== tws, Protein phosphatase PP2A 55 kDa regulatory subunit, Drosophila melanogaster [P36872] ==

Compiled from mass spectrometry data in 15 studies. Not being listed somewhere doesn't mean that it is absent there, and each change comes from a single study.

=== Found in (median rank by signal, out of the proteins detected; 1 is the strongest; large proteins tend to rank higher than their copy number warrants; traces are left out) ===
preblastoderm embryo extract	rank 230 of 2500 (1 study)
embryo	rank 380 of 1600 (1 study)
head	rank 1400 of 4600 (4 studies, 640 to 1700)
prepupa	rank 1800 of 6900 (1 study)
S2R+ cells	rank 1500 of 4200 (1 study)
S2 cells (Drosophila melanogaster with Cricket paralysis virus)	rank 860 of 1400 (1 study)
S2 cells	rank 900 of 1400 (1 study)
whole body	rank 1900 of 4900 (2 studies, 1400 to 2400)
testis	rank 2100 of 5700 (1 study)
larva	rank 2100 of 5100 (2 studies, 1800 to 2400)

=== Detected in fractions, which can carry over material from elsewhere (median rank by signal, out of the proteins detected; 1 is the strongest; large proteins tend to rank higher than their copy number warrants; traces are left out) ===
L2-4 cells, cytoplasm	rank 960 of 3300 (1 study)

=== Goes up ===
Drosophila S2R+ cells | Fl(2)d knockdown vs lacZ control knockdown | 1.7-fold (n=4)

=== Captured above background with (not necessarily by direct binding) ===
anti-FLAG pull-downs from Drosophila melanogaster OSCs expressing Shu-FLAG vs anti-FLAG pull-downs from Drosophila melanogaster OSCs expressing luciferase-FLAG | Shu-FLAG pull-down vs luciferase-FLAG pull-down | quantified only in Shu-FLAG (n=3)
oligo-dT polyA+ RNA pull-downs from Drosophila S2 cells | UV crosslinked vs non-crosslinked | quantified only in UV (n=3)